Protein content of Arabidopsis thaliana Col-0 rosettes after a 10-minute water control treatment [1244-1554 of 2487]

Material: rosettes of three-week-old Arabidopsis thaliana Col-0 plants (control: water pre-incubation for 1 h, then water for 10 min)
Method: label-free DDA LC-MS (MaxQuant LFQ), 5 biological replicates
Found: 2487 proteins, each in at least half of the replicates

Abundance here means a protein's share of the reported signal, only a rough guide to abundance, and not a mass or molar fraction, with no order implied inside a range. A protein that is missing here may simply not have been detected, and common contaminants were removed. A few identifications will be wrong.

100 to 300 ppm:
Acylamino-acid-releasing enzyme (AARE) [Q84LM4]; biotin/lipoyl attachment domain containing 2, BCCP-Like Protein 1 (At1g52670) [AT1G52670]; Carboxyvinyl-carboxyphosphonate phosphorylmutase, chloroplastic (At1g77060) [O49290]; RESPONSIVE TO DESICCATION 2 (AT2G21620); maternal effect embryo arrest 59 (At4g37300) [AT4G37300]; Cathepsin B-like protease 3 (CATHB3) [Q94K85]; Glucose-6-phosphate 1-dehydrogenase 5, cytoplasmic (G6PD5) [Q9LK23]; L-galactose dehydrogenase (LGALDH) [O81884]; Glycylpeptide N-tetradecanoyltransferase 1 (NMT1) [Q9LTR9]; ATP-dependent 6-phosphofructokinase 7 (PFK7) [Q9C5J7]; Cytosolic sulfotransferase 18 (SOT18) [Q9C9C9].

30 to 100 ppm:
4-coumarate--CoA ligase 1 (4CL1) [Q42524]; ABC transporter F family member 3 (ABCF3) [Q8H0V6]; Acyl-CoA-binding domain-containing protein 6 (ACBP6) [P57752]; Acetyl-CoA carboxylase 1 (ACC1) [Q38970]; 1-aminocyclopropane-1-carboxylate oxidase 4 (ACO4) [Q06588]; Acyl-coenzyme A oxidase 3, peroxisomal (ACX3) [P0CZ23]; Arogenate dehydratase 3, chloroplastic (ADT3) [Q9ZUY3]; Alpha-galactosidase 1 (AGAL1) [Q9FT97]; Alpha-galactosidase 3 (AGAL3) [Q8VXZ7]; Probable ADP-ribosylation factor GTPase-activating protein AGD6 (AGD6) [Q9M354]; Probable ADP-ribosylation factor GTPase-activating protein AGD9 (AGD9) [Q9FIQ0].
Alanine--glyoxylate aminotransferase 2 homolog 1, mitochondrial (AGT2) [Q940M2]; Aldehyde dehydrogenase family 7 member B4 (ALDH7B4) [Q9SYG7]; Thiol protease aleurain (ALEU) [Q8H166]; THO complex subunit 4B (ALY2) [Q8L719]; Metacaspase-4 (AMC4) [O64517]; Amidase 1 (AMI1) [Q9FR37]; AP-4 complex subunit mu (AP4M) [Q9SB50]; Arginase 1, mitochondrial (ARGAH1) [P46637]; Anthranilate synthase alpha subunit 1, chloroplastic (ASA1) [P32068]; tetratricopeptide repeat 4 (AT1G04530.1); Ubiquitin-like modifier-activating enzyme 5 (At1g05350) [O23034].
AT1G07750 protein (At1g07750) [AT1G07750]; NAD-dependent epimerase/dehydratase domain-containing protein (At1g09490) [AT1G09490]; At1g10590/F20B24_1 (At1g10590) [AT1G10590]; At1g21440 (At1g21440) [AT1G21440]; At1g23130/T26J12_10 (At1g23130) [AT1G23130]; Tyrosine--tRNA ligase 2, cytoplasmic (At1g28350) [F4HWL4]; Leucine-rich repeat (LRR) family protein (At1g33600) [AT1G33600]; Carboxymethylenebutenolidase homolog (At1g35420) [AT1G35420]; Chloroplast GrpE 2 (AT1G36390.2); SKU5-similar 6, SKU5 SIMILAR 6 (At1g41830) [AT1G41830]; Polypyrimidine tract-binding protein homolog 3 (At1g43190) [Q6ICX4].
At1g49750 (At1g49750) [AT1G49750]; Coatomer subunit beta'-2 (At1g52360) [Q9C827]; Putative transferase At1g60990, chloroplastic (At1g60990) [Q681Y3]; Dimethylallyl, adenosine tRNA methylthiotransferase (At1g62780) [AT1G62780]; Putative WEB family protein At1g65010, chloroplastic (At1g65010) [F4I8B9]; Phenylalanine--tRNA ligase beta subunit, cytoplasmic (At1g72550) [Q9SGE9]; AT1G72880 protein (At1g72880) [AT1G72880]; Ribulose bisphosphate carboxylase/oxygenase activase, chloroplastic (At1g73110) [AT1G73110]; ATP-dependent protease La (LON) domain protein (At1g75460) [AT1G75460]; AT2G04039.2; Methylthioribose-1-phosphate isomerase (At2g05830) [Q9ZUG4].
ubiquitin fusion degradation 1 (AT2G21270); Coatomer subunit alpha-2 (At2g21390) [Q9SJT9]; 3-hydroxyacyl-[acyl-carrier-protein] dehydratase (At2g22230) [AT2G22230]; Transmembrane protein (At2g25510) [AT2G25510]; CCR(Cinnamoyl coA:NADP oxidoreductase)-like 2 (At2g33600) [AT2G33600]; AT2G35830 protein (At2g35830) [AT2G35830]; Arginine biosynthesis bifunctional protein ArgJ, chloroplastic (At2g37500) [Q9ZUR7]; At2g41950/T6D20.26 (At2g41950) [AT2G41950]; Ribosomal RNA small subunit methyltransferase G (At2g45990) [AT2G45990]; NPL4-like protein 2 (At2g47970) [O82264]; Histidine--tRNA ligase, cytoplasmic (At3g02760) [F4IYF8].
Putative 4-hydroxy-4-methyl-2-oxoglutarate aldolase 1 (At3g02770) [Q9M8R9]; AT3g04650/F7O18_13 (At3g04650) [AT3G04650]; PITH domain-containing protein At3g04780 (At3g04780) [Q9SQZ9]; DUF538 family protein (At3g07470) [AT3G07470]; Rubisco methyltransferase family protein (At3g07670) [AT3G07670]; embryo defective 2738 (AT3G12080); CTP synthase 2, embryo defective 2742 (AT3G12670.1); Chaperonin CPN60-like 2, mitochondrial (At3g13860) [Q93ZM7]; Serine-threonine kinase receptor-associated protein (At3g15610) [AT3G15610]; (thale cress) hypothetical protein (At3g20680) [AT3G20680]; Leucine-rich repeat-containing N-terminal plant-type domain-containing protein (At3g20820) [AT3G20820].
Initiation factor 4F subunit (DUF1350) (At3g43540) [AT3G43540]; Glycosyl hydrolase family protein (At3g47000) [AT3G47000]; Alpha/beta-Hydrolases superfamily protein (At3g47560) [AT3G47560]; HXXXD-type acyl-transferase family protein (At3g50270) [AT3G50270]; AT3G52500.1; Universal stress protein (AT3G53990.1); GATA-type transcription activator N-terminal domain-containing protein (At3g56290) [AT3G56290]; Importin beta-like SAD2 homolog (At3g59020) [F4J738]; Polygalacturonase Clade F 10 (AT3G62110); Translation initiation factor IF-1, chloroplastic (At4g11175) [O82499]; Uncharacterized protein At4g15545 (At4g15545) [Q93W28].
Acetylornithine deacetylase (At4g17830) [Q9C5C4]; Berberine bridge enzyme-like 19 (At4g20830) [Q9SVG4]; AT4G23820.1; Probable 3-hydroxyisobutyrate dehydrogenase-like 1, mitochondrial (At4g29120) [Q9SZE1]; Aspartate--tRNA ligase, chloroplastic/mitochondrial (At4g33760) [F4JJT9]; aquaporin interactor (AT4G38220); Glycerol kinase (At4g38225) [AT4G38225]; ZUOTIN-RELATED FACTOR 1b, gonidialess A/Zuotin related factor A2, gonidialess A/Zuotin related factor A1 (AT5G06110); Translation factor GUF1 homolog, chloroplastic (At5g08650) [Q9FNM5]; At5g10460 (At5g10460) [AT5G10460]; BIIDXI-like protein At5g11420 (At5g11420) [Q9LYE7].
Translation machinery-associated protein 22 (At5g11900) [AT5G11900]; Isocitrate dehydrogenase [NADP], chloroplastic/mitochondrial (At5g14590) [Q8LPJ5]; Eukaryotic translation initiation factor 3 subunit L (At5g25754) [AT5G25754]; PsbP C-terminal domain-containing protein (At5g27390) [AT5G27390]; At5g38980 (At5g38980) [AT5G38980]; Pentatricopeptide repeat-containing protein At5g46580, chloroplastic (At5g46580) [Q9LS25]; Trafficking protein particle complex subunit (At5g54750) [AT5G54750]; Glyoxalase I-Like (At5g57040) [AT5G57040]; (thale cress) hypothetical protein (At5g64130) [AT5G64130]; (thale cress) hypothetical protein (At5g64400) [AT5G64400]; Thioredoxin superfamily protein (At5g65840) [AT5G65840].
Cell wall integrity/stress response component (At5g66090) [AT5G66090]; AT5g66420/K1F13_7 (At5g66420) [AT5G66420]; Maf-like protein (At5g66550) [AT5G66550]; ATP synthase subunit gamma, mitochondrial (ATPC) [Q96250]; Beta-amylase 1, chloroplastic (BAM1) [Q9LIR6]; Beta carbonic anhydrase 5, chloroplastic (BCA5) [Q94CE3]; Beta-adaptin-like protein C (BETAC-AD) [O81742]; Acid beta-fructofuranosidase 3, vacuolar (BFRUCT3) [Q43348]; Beta-galactosidase 1 (BGAL1) [Q9SCW1]; Beta-galactosidase 6 (BGAL6) [Q9FFN4]; Beta-galactosidase 9 (BGAL9) [Q9SCV3].
Beta-glucosidase 26, peroxisomal (BGLU26) [O64883]; Beta-glucosidase 42 (BGLU42) [Q9FIW4]; Brefeldin A-inhibited guanine nucleotide-exchange protein 5 (BIG5) [F4IXW2]; Protein BOBBER 1 (BOB1) [Q9LV09]; Protein BOLA4, chloroplastic/mitochondrial (BOLA4) [Q9LF68]; Serine/threonine-protein phosphatase BSL1 (BSL1) [Q8L7U5]; Catalase-1 (CAT1) [Q96528]; Probable carotenoid cleavage dioxygenase 4, chloroplastic (CCD4) [O49675]; Cyclin-dependent kinase A-1 (CDKA-1) [P24100]; Probable chalcone--flavanone isomerase 3 (CHI3) [Q8VZW3]; 3-hydroxyisobutyryl-CoA hydrolase 1 (CHY1) [Q9LKJ1].
Chaperone protein ClpC2, chloroplastic (CLPC2) [Q9SXJ7]; Cell division protein FtsY homolog, chloroplastic (CPFTSY) [O80842]; Calcium-dependent protein kinase 11 (CPK11) [Q39016]; Calcium-dependent protein kinase 5 (CPK5/CPK26) [Q38871]; Cold shock protein 1 (CSP1) [O65639]; Citrate synthase 2, peroxisomal (CSY2) [Q9LXS6]; Amine oxidase [copper-containing] alpha 2, peroxisomal (CuAOalpha2) [F4IAX0]; Probable carboxylesterase 4, mitochondrial (CXE4) [Q9FX93]; Cyclase-like protein 1 (CYCLASE1) [Q93V74]; Peptidyl-prolyl cis-trans isomerase CYP19-4 (CYP19-4) [Q8LDP4]; Cytochrome P450 97B3, chloroplastic (CYP97B3) [O23365].
Protein decapping 5 (DCP5) [Q9C658]; BAHD acyltransferase DCR (DCR) [Q9FF86]; 4-hydroxy-tetrahydrodipicolinate synthase 2, chloroplastic (DHDPS2) [Q9FVC8]; Developmentally-regulated G-protein 1 (DRG1) [Q9LQK0]; Enoyl-CoA delta isomerase 2, peroxisomal (ECI2) [O23299]; YTH domain-containing protein ECT2 (ECT2) [Q9LJE5]; Eukaryotic translation initiation factor 2 subunit beta (EIF2B) [Q41969]; Eukaryotic translation initiation factor 4G (EIF4G) [Q76E23]; Eukaryotic translation initiation factor 6-2 (EIF6-2) [Q9M060]; Tyrosine--tRNA ligase, chloroplastic/mitochondrial (EMB2768) [Q9M876]; Clathrin interactor EPSIN 2 (EPSIN2) [Q67YI9].
Protein EARLY-RESPONSIVE TO DEHYDRATION 7, chloroplastic (ERD7) [O48832]; Protein ESSENTIAL FOR POTEXVIRUS ACCUMULATION 1 (EXA1) [Q9FMM3]; Oxaloacetate tautomerase FAHD1, mitochondrial (FAHD1) [Q93ZE5]; Fructose-bisphosphate aldolase 4, cytosolic (FBA4) [F4KGQ0]; Ferritin-1, chloroplastic (FER1) [Q39101]; Ferritin-3, chloroplastic (FER3) [Q9LYN2]; Peptidyl-prolyl cis-trans isomerase FKBP12 (FKBP12) [Q8LGG0]; Peptidyl-prolyl cis-trans isomerase FKBP13, chloroplastic (FKBP13) [Q9SCY2]; Peptidyl-prolyl cis-trans isomerase FKBP15-1 (FKBP15-1) [Q38935]; Peptidyl-prolyl cis-trans isomerase FKBP15-2 (FKBP15-2) [Q38936]; Peptidyl-prolyl cis-trans isomerase FKBP16-3, chloroplastic (FKBP16-3) [O22870].
Fasciclin-like arabinogalactan protein 13 (FLA13) [Q9FFH6]; Flavonol synthase/flavanone 3-hydroxylase (FLS1) [Q96330]; Flavin-containing monooxygenase FMO GS-OX3 (FMOGS-OX3) [Q9SXE1]; NAD(P)H dehydrogenase (quinone) FQR1 (FQR1) [Q9LSQ5]; Glucose-6-phosphate 1-dehydrogenase 6, cytoplasmic (G6PD6) [Q9FJI5]; Glycerophosphodiester phosphodiesterase GDPDL4 (GDPDL4) [Q9FJ62]; ATPase GET3B (GET3B) [A1L4Y1]; Gamma-glutamylcyclotransferase 2-3 (GGCT2;3) [Q84QC1]; Glycerol kinase (GLPK) [Q9M8L4]; Glyoxylate/succinic semialdehyde reductase 2, chloroplastic (GLYR2) [F4I907]; GCN5-related N-acetyltransferase 7, chloroplastic (GNAT7) [Q94AC8].
Probable phospholipid hydroperoxide glutathione peroxidase 6, mitochondrial (GPX6) [O48646]; Monothiol glutaredoxin-S17 (GRXS17) [Q9ZPH2]; Zinc finger BED domain-containing protein DAYSLEEPER (HAT) [Q9M2N5]; Histone deacetylase HDT2 (HDT2) [Q56WH4]; Histidine biosynthesis bifunctional protein hisIE, chloroplastic (HISN2) [O82768]; Protein HEAT INTOLERANT 4 (HIT4) [A2RVJ8]; Hydroxymethylglutaryl-CoA synthase (HMGS) [P54873]; Hsp70-Hsp90 organizing protein 1 (HOP1) [Q9LNB6]; Non-canonical heme oxygenase HOZ, chloroplastic (HOZ) [Q8LDU1]; Homoserine kinase (HSK) [Q8L7R2]; Isocitrate dehydrogenase [NAD] catalytic subunit 6, mitochondrial (IDH6) [Q8LG77].
Isopentenyl-diphosphate Delta-isomerase I, chloroplastic (IPP1) [Q38929]; Isopentenyl-diphosphate Delta-isomerase II, chloroplastic (IPP2) [Q42553]; Isoamylase 3, chloroplastic (ISA3) [Q9M0S5]; 2-C-methyl-D-erythritol 4-phosphate cytidylyltransferase, chloroplastic (ISPD) [P69834]; Aromatic aminotransferase ISS1 (ISS1) [Q9C969]; Jacalin-related lectin 35 (JAL35) [O04309]; 2-dehydro-3-deoxyphosphooctonate aldolase 1 (KDSA1) [Q9AV97]; Kinesin-like protein KIN-14A (KIN14A) [Q9LX99]; La protein 1 (LA1) [Q93ZV7]; Phosphoglucan phosphatase LSF1, chloroplastic (LSF1) [F4J117]; Phosphoglucan phosphatase LSF2, chloroplastic (LSF2) [Q9SRK5].
[Fructose-bisphosphate aldolase]-lysine N-methyltransferase, chloroplastic (LSMT-L) [Q9XI84]; Dihydrolipoyllysine-residue acetyltransferase component 1 of pyruvate dehydrogenase complex, mitochondrial (LTA3) [Q0WQF7]; Methionine aminopeptidase 2B (MAP2B) [Q56Y85]; Malate dehydrogenase 2, cytoplasmic (MDH2) [P57106]; Peroxisomal fatty acid beta-oxidation multifunctional protein MFP2 (MFP2) [Q9ZPI5]; MLP-like protein 28 (MLP28) [Q9SSK9]; Methionine S-methyltransferase (MMT1) [Q9LTB2]; Mitogen-activated protein kinase 3 (MPK3) [Q39023]; Mitogen-activated protein kinase 6 (MPK6) [Q39026]; Probable mitochondrial-processing peptidase subunit beta, mitochondrial (MPPbeta) [Q42290]; N-terminal acetyltransferase A complex catalytic subunit NAA10 (NAA10) [Q9FKI4].
Nicotinate phosphoribosyltransferase 2 (NAPRT2) [Q84WV8]; NAD(P)H-quinone oxidoreductase subunit O, chloroplastic (ndhO) [Q9S829]; Thioredoxin reductase 1, mitochondrial (NTR1) [Q39243]; Nudix hydrolase 20, chloroplastic (NUDT20) [Q8VXZ0]; Nuclear pore complex protein NUP50A (NUP50A) [Q9C829]; Cysteine synthase, mitochondrial (OASC) [Q43725]; Oxysterol-binding protein-related protein 3C (ORP3C) [Q93Y40]; OVARIAN TUMOR DOMAIN-containing deubiquitinating enzyme 5 (OTU5) [Q9LYC7]; Serine--tRNA ligase, chloroplastic/mitochondrial (OVA7) [Q8RWT8]; Glutamine--tRNA ligase, cytoplasmic (OVA9) [Q8W4F3]; Pectin acetylesterase 12 (PAE12) [Q9SFF6].
Proteasome subunit beta type-2-B (PBD2) [O24633]; Glutathione gamma-glutamylcysteinyltransferase 1 (PCS1) [Q9S7Z3]; Protein disulfide isomerase-like 1-2 (PDIL1-2) [Q9SRG3]; Probable pyridoxal 5'-phosphate synthase subunit PDX2 (PDX2) [Q8LAD0]; Peroxidase 31 (PER31) [Q9LHA7]; Peroxidase 34 (PER34) [Q9SMU8]; ATP-dependent 6-phosphofructokinase 1 (PFK1) [Q9M0F9]; Pyrophosphate--fructose 6-phosphate 1-phosphotransferase subunit beta 2 (PFP-BETA2) [F4JGR5]; D-3-phosphoglycerate dehydrogenase 2, chloroplastic (PGDH2) [O04130]; D-3-phosphoglycerate dehydrogenase 3, chloroplastic (PGDH3) [Q9LT69]; 6-phosphogluconolactonase 3, chloroplastic (PGL3) [Q84WW2].
Pleckstrin homology domain-containing protein 1 (PH1) [Q9ST43]; Proline iminopeptidase (PIP) [P93732]; Pyridoxal kinase (PK) [Q8W1X2]; Protein PLASTID MOVEMENT IMPAIRED 1 (PMI1) [Q9C8E6]; Serine/threonine-protein phosphatase 2A 65 kDa regulatory subunit A gamma isoform (PP2AA3) [Q38951]; Soluble inorganic pyrophosphatase 2 (PPA2) [P21216]; PsbP domain-containing protein 1, chloroplastic (PPD1) [O23403]; Pyrroline-5-carboxylate reductase (PROC1) [P54904]; Pre-mRNA-processing factor 39-1 (PRP39-1) [Q93ZR3]; Protein PHOTOSYSTEM I ASSEMBLY 2, chloroplastic (PSA2) [O64750]; Photosystem I assembly factor PSA3, chloroplastic (PSA3) [Q9M3C6].
Phosphoserine aminotransferase 2, chloroplastic (PSAT2) [Q9SHP0]; Phosphatidylinositol 3,4,5-trisphosphate 3-phosphatase and protein-tyrosine-phosphatase PTEN2A (PTEN2A) [Q9LT75]; Uridylate kinase PUMPKIN, chloroplastic (PUMPKIN) [Q9LSA9]; Phosphoribosylaminoimidazole-succinocarboxamide synthase, chloroplastic (PUR7) [P38025]; Plant UBX domain-containing protein 4 (PUX4) [Q8RWU7]; Abscisic acid receptor PYL1 (PYL1) [Q8VZS8]; Abscisic acid receptor PYR1 (PYR1) [O49686]; Aspartate carbamoyltransferase, chloroplastic (PYRB) [P49077]; Riboflavin biosynthesis protein PYRD, chloroplastic (PYRD) [Q8GWP5]; Ras-related protein RABH1b (RABH1B/RABH1E/RABH1D/…) [O80501]; Ubiquitin receptor RAD23d (RAD23D) [Q84L30].
Ran-binding protein 1 homolog c (RANBP1C) [P92985]; Glycine-rich RNA-binding protein 5, mitochondrial (RBG5) [Q9C909]; Polyadenylate-binding protein RBP45C (RBP45C) [Q93W34]; Polyadenylate-binding protein RBP47A (RBP47A) [F4I3B3]; Polyadenylate-binding protein RBP47C (RBP47C) [Q9SX79]; Probable galactinol--sucrose galactosyltransferase 5 (RFS5) [Q9FND9]; Large ribosomal subunit protein eL14z (RPL14A) [Q9SIM4]; Large ribosomal subunit protein eL18y (RPL18B) [P42791]; Large ribosomal subunit protein eL19z (RPL19B) [Q9LUQ6]; Large ribosomal subunit protein bL35c (RPL35) [Q8VZ55]; Large ribosomal subunit protein uL6x (RPL9D) [Q9SZX9].
26S proteasome non-ATPase regulatory subunit 8 homolog A (RPN12A) [Q9SGW3]; 26S proteasome non-ATPase regulatory subunit 6 homolog (RPN7) [Q93Y35]; 26S proteasome non-ATPase regulatory subunit 7 homolog A (RPN8A/RPN8B) [O24412]; Small ribosomal subunit protein eS10x (RPS10C) [Q9LTF2]; Small ribosomal subunit protein uS2c (rps2) [P56797]; Small ribosomal subunit protein bS20c (RPS20) [Q9ASV6]; Small ribosomal subunit protein bTHXc (RPS31) [O80439]; Stearoyl-[acyl-carrier-protein] 9-desaturase 5, chloroplastic (S-ACP-DES5) [Q9M879]; SUMO-conjugating enzyme SCE1 (SCE1) [Q42551]; Serine carboxypeptidase-like 35 (SCPL35) [Q9LEY1]; Serine carboxypeptidase-like 49 (SCPL49) [P32826].
Tropinone reductase homolog At2g29360 (SDR) [Q9ZW19]; Short-chain dehydrogenase/reductase SDRA (SDRA) [Q9S9W2]; Protein transport protein SEC24 B (SEC24B) [Q9M291]; Protein SUPPRESSOR OF QUENCHING 1, chloroplastic (SOQ1) [Q8VZ10]; Cytosolic sulfotransferase 11 (SOT11) [Q8RV79]; Cytosolic sulfotransferase 16 (SOT16) [Q9C9D0]; Protein SPIRAL1 (SPR1) [Q9SJW3]; Sucrose-phosphate synthase 1 (SPS1) [Q94BT0]; Solanesyl diphosphate synthase 2, chloroplastic (SPS2) [Q76FS5]; Sucrose-phosphate synthase 4 (SPS4) [F4JLK2]; Thiosulfate sulfurtransferase 16, chloroplastic (STR16) [Q39129].
SufE-like protein 1, chloroplastic/mitochondrial (SUFE1) [Q84W65]; Small ubiquitin-related modifier 2 (SUMO2) [Q9FLP6]; Cysteine--tRNA ligase, chloroplastic/mitochondrial (SYCO) [F4IPY2]; Eukaryotic translation initiation factor 3 subunit A (TIF3A1) [Q9LD55]; Eukaryotic translation initiation factor 3 subunit C (TIF3C1) [O49160]; Eukaryotic translation initiation factor 3 subunit E (TIF3E1) [Q9C5Z3]; Translocase of chloroplast 159, chloroplastic (TOC159) [O81283]; Tryptophan synthase alpha chain, chloroplastic (TSA1) [Q42529]; Ubiquitin carboxyl-terminal hydrolase 14 (UBP14) [Q8L6Y1]; Oligouridylate-binding protein 1C (UBP1C) [Q9LJH8]; Ubiquitin-conjugating enzyme E2 variant 1C (UEV1C) [Q9SJ44].
UDP-glucose 6-dehydrogenase 4 (UGD4) [Q9FM01]; UDP-glycosyltransferase 71B1 (UGT71B1) [Q9LSY9]; UDP-glycosyltransferase 72B1 (UGT72B1) [Q9M156]; UDP-glycosyltransferase 74D1 (UGT74D1) [Q9SKC5]; UMP-CMP kinase 3 (UMK3) [O04905]; Stress-response A/B barrel domain-containing protein UP3 (UP3) [Q9SIP1]; Uridine nucleosidase 1 (URH1) [Q9SJM7]; UDP-sugar pyrophosphorylase (USP) [Q9C5I1]; Enhancer of mRNA-decapping protein 4 (VCS) [Q9LTT8]; Inositol hexakisphosphate and diphosphoinositol-pentakisphosphate kinase VIP1 (VIP1/VIP2) [F4J8C6]; Protein WVD2-like 5 (WDL5) [Q94C48].
D-ribulose kinase (XK1) [Q8L794]; Probable xyloglucan endotransglucosylase/hydrolase protein 6 (XTH6) [Q8LF99]; RNA-binding protein Y14 (Y14) [F4I9J7].